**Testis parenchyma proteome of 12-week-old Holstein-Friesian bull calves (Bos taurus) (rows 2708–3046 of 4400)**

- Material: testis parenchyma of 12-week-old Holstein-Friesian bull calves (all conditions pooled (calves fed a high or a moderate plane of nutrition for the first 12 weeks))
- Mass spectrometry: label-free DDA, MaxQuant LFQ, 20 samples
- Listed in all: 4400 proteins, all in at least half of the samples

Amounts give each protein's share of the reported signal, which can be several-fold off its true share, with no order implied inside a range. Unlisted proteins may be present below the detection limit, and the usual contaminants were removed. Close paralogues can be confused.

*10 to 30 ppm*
Angio-associated migratory cell protein (AAMP) [Q3SZK1]; Monoacylglycerol lipase ABHD6 (ABHD6) [Q1LZ86]; BRISC complex subunit Abraxas 2 (ABRAXAS2) [A6QLR3]; Uncharacterized protein (ACAP2) [F1MZ03]; Uncharacterized protein (ACOT7) [F6Q5U0]; A-kinase anchor protein 5 (AKAP5) [F1MS06]; RAC-alpha serine/threonine-protein kinase (AKT1) [Q01314]; CD166 antigen (ALCAM) [Q9BH13]; Uncharacterized protein (ANKFY1) [F1MD79]; Uncharacterized protein (ANKRD13A) [F1N545]; AP-3 complex subunit sigma-1 (AP3S1) [Q2YDH6]; Uncharacterized protein (APOBR) [E1BG05]; Uncharacterized protein (ARHGEF1) [E1BG38].
Uncharacterized protein (ARHGEF12) [F1MZA2]; Uncharacterized protein (ARL8A) [G3X6L5]; Acid ceramidase (ASAH1) [Q17QB3]; Arf-GAP with SH3 domain, ANK repeat and PH domain-containing protein 1 (ASAP1) [O97902]; Uncharacterized protein (ASH2L) [E1BEP4]; Argininosuccinate synthase (ASS1) [P14568]; Outer mitochondrial transmembrane helix translocase (ATAD1) [F6QV99]; ATPase family AAA domain-containing protein 3 (ATAD3) [A7YWC4]; Arginyl-tRNA--protein transferase 1 (ATE1) [E1BI60]; Phospholipid-transporting ATPase (ATP11C) [F1N3G6]; Sodium/potassium-transporting ATPase subunit beta (ATP4B) [E1BLX8]; V-type proton ATPase subunit C 1 (ATP6V1C1) [P21282]; BRISC and BRCA1-A complex member 1 (BABAM1) [Q08E57].
BCL2-antagonist/killer 1 (BAK1) [Q05KI7]; BoLa class II histocompatibility antigen, DQB*0101 beta chain (BoLA-DQB) [Q9TVC8]; BolA-like protein 1 (BOLA1) [Q3T138]; BLOC-1-related complex subunit 5 (BORCS5) [Q08DP2]; BRI3BP protein (BRI3BP) [A5PJF5]; C11H9ORF142 protein (C11H9ORF142) [A6QQL6]; Chromosome 9 open reading frame 78 ortholog (C11H9ORF78) [Q1JQC8]; MICOS complex subunit MIC13 (C19orf70) [E1B9I1]; Complement component C6 (C6) [Q29RU4]; UPF0669 protein C6orf120 homolog (C6orf120) [A2VDZ5]; Uncharacterized protein (CAB39L) [F1MMV6]; Calcium/calmodulin-dependent protein kinase I (CAMK1) [Q08DQ1]; Uncharacterized protein (CARM1) [F1MBG0].
Carbonyl reductase [NADPH] 1 (CBR1) [Q3SZD7]; 3-oxoacyl-[acyl-carrier-protein] reductase (CBR4) [A4IFA7]; Cell division cycle and apoptosis regulator protein 1 (CCAR1) [E1BJ81]; Coiled-coil domain-containing protein 102A (CCDC102A) [A0JNH6]; Coiled-coil domain-containing protein 25 (CCDC25) [Q3SZX8]; Scavenger receptor cysteine-rich type 1 protein M130 (CD163) [P85521]; CD63 antigen (CD63) [Q9XSK2]; Uncharacterized protein (CDK6) [E1BC36]; Uncharacterized protein (CELSR2) [E1BJ11]; Uncharacterized protein (CETN3) [F1N547]; MICOS complex subunit MIC25 (CHCHD6) [Q32L35]; Chromatin modifying protein 1A (CHMP1A) [Q32KR9]; Chromatin target of PRMT1 protein (CHTOP) [Q3SYW9].
Clustered mitochondria protein homolog (CLUH) [E1BIA7]; CB1 cannabinoid receptor-interacting protein 1 (CNRIP1) [Q17QM9]; Cordon-bleu WH2 repeat protein like 1 (COBLL1) [F1N290]; COMM domain-containing protein 1 (COMMD1) [Q2M2T5]; COMM domain-containing protein 3 (COMMD3) [Q3SZ76]; Uncharacterized protein (COPS7A) [F6QE33]; Coronin (CORO1B) [H7BWW0]; Copine-1 (CPNE1) [Q08DB4]; Cleavage and polyadenylation specificity factor subunit 1 (CPSF1) [Q10569]; Cleavage and polyadenylation specificity factor subunit 3 (CPSF3) [P79101]; Uncharacterized protein (CPSF7) [F1MU62]; Uncharacterized protein (CPT1A) [E1BKY3]; Uncharacterized protein (CRLF3) [E1BCF2].
Tyrosine-protein kinase CSK (CSK) [Q0VBZ0]; Casein kinase II subunit alpha' (CSNK2A2) [P20427]; CCCTC-binding factor (Zinc finger protein) (CTCF) [Q08DH9]; Uncharacterized protein (CTDSPL2) [E1B8W1]; CTP synthase 2 (CTPS2) [Q1RMS2]; Uncharacterized protein (CUL5) [F1N7B5]; Dynactin subunit 3 (DCTN3) [Q0P5A1]; Uncharacterized protein (DCTN4) [E1BBI8]; DET1- and DDB1-associated protein 1 (DDA1) [Q5E9A9]; D-dopachrome decarboxylase (DDT) [A5PK65]; DDX23 protein (DDX23) [A6QLB2]; DEAD (Asp-Glu-Ala-Asp) box polypeptide 39 isoform 1 (DDX39) [Q5E970]; Trans-1,2-dihydrobenzene-1,2-diol dehydrogenase (DHDH) [Q148L6].
Dehydrogenase/reductase SDR family member 11 (DHRS11) [Q3ZBV9]; Dehydrogenase/reductase (SDR family) member 7 (DHRS7) [Q24K14]; DnaJ (Hsp40) homolog, subfamily A, member 3 (DNAJA3) [A1A4J9]; Uncharacterized protein (DNAJA4) [F1N6Q0]; Deoxynucleotidyltransferase terminal-interacting protein 2 (DNTTIP2) [Q0P5H2]; D4, zinc and double PHD fingers family 2 (DPF2) [A6QQS0]; Dihydropyrimidine dehydrogenase [NADP(+)] (DPYD) [Q28007]; Uncharacterized protein (EBNA1BP2) [F1MUZ0]; EF-hand domain-containing protein D1 (EFHD1) [Q17QM6]; Receptor protein-tyrosine kinase (EGFR) [F1N7F3]; Translation initiation factor eIF2B subunit beta (EIF2B2) [Q5E9B4]; Uncharacterized protein (ELP2) [E1BEP7]; Elongator complex protein 3 (ELP3) [Q2KJ61].
Uncharacterized protein (EMB) [F1MF38]; Uncharacterized protein (EPS8) [E1BCX9]; Uncharacterized protein (ERCC5) [E1BC95]; Uncharacterized protein (EXOSC7) [E1BEW6]; Exosome complex component RRP45 (EXOSC9) [Q3SWZ4]; Uncharacterized protein (F1MFX0); FAM151B protein (FAM151B) [A5PKK0]; Uncharacterized protein (FAM98A) [F1N0S9]; Uncharacterized protein (FBLN2) [E1BEB4]; High affinity immunoglobulin epsilon receptor subunit gamma (FCER1G) [Q9BDR7]; Uncharacterized protein (FCHO2) [F1MYS2]; Ferredoxin-2, mitochondrial (FDX2) [Q05B51]; Uncharacterized protein (FLII) [F1N365].
Uncharacterized protein (FNBP4) [F1MD78]; FSHD region gene 1 (FRG1) [Q1RMQ1]; Follicle-stimulating hormone receptor (FSHR) [P35376]; Ig-like domain-containing protein (G3MXG6); Uncharacterized protein (G3N0N8); Uncharacterized protein (G5E6S3); GRB2-associated-binding protein 1 (GAB1) [A6QLU3]; Large ribosomal subunit protein mL64 (GADD45GIP1) [A1A4P4]; Guanidinoacetate N-methyltransferase (GAMT) [Q2TBQ3]; GATAD2A protein (GATAD2A) [A7YY50]; Uncharacterized protein (GBF1) [E1BMC4]; Glutamate--cysteine ligase regulatory subunit (GCLM) [Q2T9Y6]; Uncharacterized protein (GGA3) [G5E690].
G kinase-anchoring protein 1 (GKAP1) [Q32LE2]; Cytokine-like nuclear factor N-PAC (GLYR1) [A4FUF0]; Glia maturation factor gamma (GMFG) [Q56JZ9]; Uncharacterized protein (GNAQ) [E1BA29]; Uncharacterized protein (GNE) [F1MIL9]; Uncharacterized protein (GOLGA1) [E1BFF9]; Uncharacterized protein (GPATCH8) [E1BC37]; Uncharacterized protein (GPC5) [F1MZX8]; Glycerol-3-phosphate dehydrogenase (GPD1L) [A6QQR7]; Uncharacterized protein (GRAMD1B) [F1MPQ7]; Glutathione S-transferase theta-1 (GSTT1) [Q2NL00]; Transcription initiation factor IIB (GTF2B) [Q2KIN8]; General transcription factor IIF subunit 1 (GTF2F1) [Q5EA53].
Granzyme A (GZMA) [F6QZF5]; Histone deacetylase (HDAC2) [F1MFZ7]; Histone deacetylase (HDAC4) [F1MYR0]; Histone H2A (HIST2H2AB) [E1BH22]; Uncharacterized protein (HLTF) [F1MLM2]; Porphobilinogen deaminase (HMBS) [Q2KIN5]; High-mobility group 20A (HMG20A) [Q0VCL5]; Intraflagellar transport protein 43 homolog (IFT43) [Q2TBN9]; Interleukin-18 (IL18) [Q9TU73]; Integrin-linked kinase-associated serine/threonine phosphatase 2C (ILKAP) [Q0IIF0]; IPO4 protein (IPO4) [A4IFB8]; Uncharacterized protein (IPO7) [E1BGE5]; Uncharacterized protein (IRF2BP2) [G3MXD0].
Uncharacterized protein (IRGQ) [E1BIC8]; Inter-alpha-trypsin inhibitor heavy chain H3 (ITIH3) [P56652]; Integral membrane protein 2C (ITM2C) [A2VDN0]; Inosine triphosphate pyrophosphatase (ITPA) [Q2KIC5]; Inositol 1,4,5-trisphosphate-gated calcium channel ITPR1 (ITPR1) [Q9TU34]; Uncharacterized protein (IWS1) [E1BFW2]; Uncharacterized protein (KDM1A) [F1MBS5]; Kinesin light chain 3 (KLC3) [Q2TBQ9]; Endoribonuclease LACTB2 (LACTB2) [Q1LZ83]; Uncharacterized protein (LEMD3) [E1BIJ4]; LEO1 protein (LEO1) [A4FUW5]; Uncharacterized protein (LIMCH1) [E1BC91]; Inhibitor of carbonic anhydrase (LOC525947) [E1BI82].
LOC539067 protein (LOC539067) [A6QPK3]; Uncharacterized protein (LUZP1) [E1BKT0]; MAD1L1 protein (MAD1L1) [A7MB59]; Melanoma-associated antigen D4 (MAGED4) [A6QLI5]; Mitogen-activated protein kinase (MAPK14) [A6QLR9]; Mitogen-activated protein kinase (MAPK3) [E1B8P9]; Mitogen-activated protein kinase 8 interacting protein 3 isoform 1 (MAPK8IP3) [E1BN82]; DNA replication licensing factor MCM5 (MCM5) [Q0V8B7]; Uncharacterized protein (MDC1) [E1BI26]; Uncharacterized protein (MERTK) [F1N381]; Microfibrillar-associated protein 1 (MFAP1) [Q5EA98]; Uncharacterized protein MGC140080 (MGC140080) [Q1LZH4]; Mesoderm induction early response 1 homolog (Xenopus laevis) (MIER1) [Q08DY2].
Uncharacterized protein (MKRN1) [F1MF12]; MOSPD2 protein (MOSPD2) [A6QQK3]; M-phase phosphoprotein 6 (MPHOSPH6) [Q2TBI9]; MORF4 family-associated protein 1 (MRFAP1) [Q3ZC61]; Large ribosomal subunit protein mL46 (MRPL46) [Q3SZ22]; Small ribosomal subunit protein mS26 (MRPS26) [Q3SZ86]; N-alpha-acetyltransferase 10 (NAA10) [Q2KI14]; N-alpha-acetyltransferase 50 (NAA50) [Q0IIJ0]; Uncharacterized protein (NCBP1) [E1BMM0]; Neurochondrin (NCDN) [Q2KJ97]; Uncharacterized protein (NCKAP1) [F1MPZ9]; NADH dehydrogenase [ubiquinone] 1 alpha subcomplex subunit 12 (NDUFA12) [O97725]; NADH dehydrogenase [ubiquinone] 1 alpha subcomplex subunit 13 (NDUFA13) [Q95KV7].
NADH dehydrogenase [ubiquinone] 1 alpha subcomplex subunit 6 (NDUFA6) [Q02366]; NADH dehydrogenase [ubiquinone] 1 alpha subcomplex assembly factor 2 (NDUFAF2) [Q32P65]; NADH dehydrogenase [ubiquinone] 1 beta subcomplex subunit 3 (NDUFB3) [Q02365]; NADH dehydrogenase [ubiquinone] 1 beta subcomplex subunit 5, mitochondrial (NDUFB5) [Q02380]; Uncharacterized protein (NEK1) [E1BBM3]; Uncharacterized protein (NELFB) [G5E5S2]; Uncharacterized protein (NELFCD) [F1MW69]; Uncharacterized protein (NEO1) [F1MNL4]; Nuclear transcription factor Y subunit alpha (NFYA) [Q5E9S2]; Uncharacterized protein (NHLRC3) [E1BM57]; Neurolysin, mitochondrial (NLN) [A2VDQ5]; Uncharacterized protein (NOP2) [F1N3G2]; NPC1 protein (NPC1) [B0JYK2].
NEDD8 ultimate buster 1 (NUB1) [Q05B69]; Uncharacterized protein (NUP107) [E1BDU0]; Uncharacterized protein (NUP54) [F1N1Q5]; Oxysterol-binding protein (OSBPL1A) [E1BLV1]; Uncharacterized protein (OTUD4) [E1BN58]; Uncharacterized protein (PACS1) [E1BG62]; P antigen family, member 4 (Prostate associated) (PAGE4) [A2VDY9]; Uncharacterized protein (PALLD) [F1MJW5]; Uncharacterized protein (PBRM1) [E1BNH8]; Uncharacterized protein (PCYT1B) [F1N4Z8]; Phosducin-like protein 3 (PDCL3) [F1MTW8]; Cardiomyopathy-associated protein 2 (PDE4DIP) [A6QNS7]; Platelet-derived growth factor receptor alpha (PDGFRA) [F1MX49].
Pyruvate dehydrogenase phosphatase regulatory subunit, mitochondrial (PDPR) [O46504]; Uncharacterized protein (PDZD8) [E1BPC2]; Profilin-2 (PFN2) [Q09430]; Uncharacterized protein (PHF3) [G5E5M1]; Phosphatidylinositol 5-phosphate 4-kinase type-2 gamma (PIP4K2C) [Q0P5F7]; Mitochondrial-processing peptidase subunit alpha (PMPCA) [Q0P5M8]; Uncharacterized protein (PNPT1) [E1BIQ0]; Uncharacterized protein (POGZ) [E1BPS7]; DNA-directed RNA polymerase II subunit RPB4 (POLR2D) [Q1JQ91]; DNA-directed RNA polymerases I, II, and III subunit RPABC1 (POLR2E) [Q2T9T3]; Amidophosphoribosyltransferase (PPAT) [F1MV22]; Peptidyl-prolyl cis-trans isomerase H (PPIH) [Q0P5D0]; Peptidyl-prolyl cis-trans isomerase (PPIL3) [E1B9G4].
Protoporphyrinogen oxidase (PPOX) [P56602]; Serine/threonine-protein phosphatase PP1-alpha catalytic subunit (PPP1CA) [Q3T0E7]; Uncharacterized protein (PPP1R14A) [E1BE60]; KIAA1949 (PPP1R18) [Q08DC3]; Protein phosphatase 3 catalytic subunit alpha (PPP3CA) [P48452]; Uncharacterized protein (PPP4R1) [F1MRS1]; Papillary renal cell carcinoma (Translocation-associated) (PRCC) [Q1RML0]; Uncharacterized protein (PREB) [E1BL12]; Uncharacterized protein (PRR12) [F1MSK1]; Prostamide/prostaglandin F synthase (PRXL2B) [Q58CY6]; Proteasome subunit beta type-5 (PSMB5) [Q32KL2]; Proteasome assembly chaperone 1 (PSMG1) [Q0P5F2]; Prostaglandin reductase-3 (PTGR3) [Q24K16].
Serine/threonine-protein phosphatase 2A activator (PTPA) [Q2KJ44]; Tyrosine-protein phosphatase non-receptor type (PTPN2) [A5D982]; Pentraxin-related protein PTX3 (PTX3) [Q0VCG9]; Periodic tryptophan protein 1 homolog (PWP1) [Q2HJ56]; Rab11 family-interacting protein 5 (RAB11FIP5) [E1BNE5]; Uncharacterized protein (RAB23) [E1BAI0]; Ras-related protein Rab-5A (RAB5A) [Q0IIG7]; Ras-related protein Rab-8B (RAB8B) [Q2HJI8]; Ras GTPase-activating protein 1 (RASA1) [P09851]; Uncharacterized protein (RBBP9) [F1MS64]; Uncharacterized protein (RETSAT) [E1BDK9]; Rho-related GTP-binding protein RhoC (RHOC) [Q1RMJ6]; RNA-binding protein with serine-rich domain 1 (RNPS1) [A6QR16].
Ribosomal protein S6 kinase (RPS6KA3) [F1MZW8]; Ribonucleoside-diphosphate reductase (RRM1) [F1MSF1]; Uncharacterized protein (SAAL1) [E1BD67]; Store-operated calcium entry-associated regulatory factor (SARAF) [Q08E24]; Secretory carrier-associated membrane protein (SCAMP2) [A6QR35]; Saccharopine dehydrogenase-like oxidoreductase (SCCPDH) [Q3T067]; Stearoyl-CoA desaturase 5 (SCD5) [Q2KIA4]; Secernin-3 (SCRN3) [Q17QS0]; Syndecan binding protein (Syntenin) (SDCBP) [Q3SZA6]; Signal peptidase complex catalytic subunit SEC11A (SEC11A) [P67810]; Nucleoporin SEH1 (SEH1L) [A7YY75]; Septin 4 (SEPT4) [Q3T008]; Septin-6 (SEPTIN6) [Q3SZN0].
SERPINA10 protein (SERPINA10) [A5PJ69]; SFRS4 protein (SFRS4) [A7MB38]; Uncharacterized protein (SH3D19) [E1BNW5]; Shiftless antiviral inhibitor of ribosomal frameshifting protein homolog (SHFL) [Q32L09]; Suppressor of IKBKE 1 (SIKE1) [Q0VCF3]; Uncharacterized protein (SIRT2) [F6QK60]; NAD-dependent protein deacylase sirtuin-5, mitochondrial (SIRT5) [Q3ZBQ0]; Uncharacterized protein (SKIV2L2) [F1MJX4]; Mitochondrial 2-oxoglutarate/malate carrier protein (SLC25A11) [P22292]; Uncharacterized protein (SLC39A6) [G3MYG6]; Pre-mRNA-splicing factor SLU7 (SLU7) [Q3ZBE5]; Synaptosomal-associated protein 29 (SNAP29) [Q0II86]; Beta-synuclein (SNCB) [P33567].
Small nuclear ribonucleoprotein E (SNRPE) [A4FUI2]; Sorbin and SH3 domain containing 1 (SORBS1) [Q0VCF1]; Sorbitol dehydrogenase (SORD) [Q58D31]; Sperm-associated antigen 7 (SPAG7) [F1MZE4]; Uncharacterized protein (SPATS2L) [F1MQ26]; Uncharacterized protein (SPECC1) [F1MEN2]; SPN protein (SPN) [A6QQP5]; Uncharacterized protein (SQSTM1) [F1MIE2]; Uncharacterized protein (SRBD1) [E1BIF3]; Microtubule nucleation factor SSNA1 (SSNA1) [Q5E9C3]; Uncharacterized protein (STAB1) [E1BNJ1]; Steroidogenic acute regulatory protein, mitochondrial (STAR) [Q28918]; Uncharacterized protein (STARD10) [F1MXU5].
Signal transducer and activator of transcription (STAT2) [E1B8Z4]; Signal transducer and activator of transcription 5B (STAT5B) [Q9TUM3]; Serine/threonine-protein kinase 4 (STK4) [Q5E9L6]; Uncharacterized protein (STX18) [F1N1W6]; Sulfotransferase 1A1 (SULT1A1) [P50227]; Uncharacterized protein (TAPBPL) [F1N3G5]; Uncharacterized protein (TBC1D15) [F1N090]; Uncharacterized protein (TBC1D8) [F1N7K9]; Tubulin-specific chaperone E (TBCE) [Q32KS0]; Thrombomodulin (THBD) [F1N6M2]; Uncharacterized protein (THOC2) [F1N153]; Uncharacterized protein (TIAL1) [F2Z4H8]; Mitochondrial import inner membrane translocase subunit TIM50 (TIMM50) [Q3SZB3].
Uncharacterized protein (TJAP1) [E1BFM9]; Toll-like receptor 3 (TLR3) [Q5TJ59]; Transmembrane protein 126A (TMEM126A) [Q32L86]; Transmembrane protein 205 (TMEM205) [Q32L10]; TMEM87A protein (TMEM87A) [A4FV22]; Sigma intracellular receptor 2 (TMEM97) [Q3MHW7]; Uncharacterized protein (TNPO2) [Q2KI57]; TRAF-type zinc finger domain-containing protein 1 (TRAFD1) [Q58D05]; Trafficking protein particle complex subunit (TRAPPC3) [F1N5V9]; TP53 regulated inhibitor of apoptosis 1 (TRIAP1) [Q0P5E1]; tRNA (guanine(37)-N(1))-methyltransferase (TRMT5) [Q3MHN8]; Elongation factor Ts, mitochondrial (TSFM) [P43896]; EARP and GARP complex-interacting protein 1 (TSSC1) [G3N094].
Superkiller complex protein 3 (TTC37) [E1B885]; Uncharacterized protein (TXLNG) [G3X6A9]; Uncharacterized protein (UAP1L1) [G3N337]; UBE3A protein (UBE3A) [A4IFN7]; USP39 protein (USP39) [A6QQX8]; Ubiquitin carboxyl-terminal hydrolase 4 (USP4) [A6QR55]; U3 small nucleolar RNA-associated protein 14 homolog A (UTP14A) [Q3T0Q8]; Vascular cell adhesion molecule-1 7D variant (VCAM1) [Q9GKR3]; Vitamin K epoxide reductase complex subunit 1 (VKORC1) [Q6B4J2]; Vacuolar ATPase assembly integral membrane protein VMA21 (VMA21) [A2VDK9]; Vacuolar ATPase assembly protein VMA22 (VMA22) [Q3SZB5]; Uncharacterized protein (VWA5A) [F1N0E6]; WASH complex subunit 3 (WASHC3) [Q05B58].
WD repeat-containing protein 18 (WDR18) [Q3SZD4]; WD repeat-containing protein 5 (WDR5) [Q2KIG2]; WD repeat-containing protein 91 (WDR91) [Q2HJE1]; Uncharacterized protein (WWC2) [F1MZS1]; Uncharacterized protein (XRCC1) [F1N2F9]; Uncharacterized protein (ZBTB20) [F1MDT4]; Uncharacterized protein (ZC3HAV1) [E1BCF8]; Zinc finger, C3HC-type containing 1 (ZC3HC1) [Q3SZH2]; Uncharacterized protein (ZEB1) [F1N264]; Zinc finger protein 148 (ZNF148) [Q3Y4E1]; Uncharacterized protein (ZNF593) [F1N7I8]; ZNF830 protein (ZNF830) [A3KN01]; Zinc finger Ran-binding domain-containing protein 2 (ZRANB2) [A7YWH2].
Outer kinetochore KNL1 complex subunit ZWINT (ZWINT) [Q2TBH8].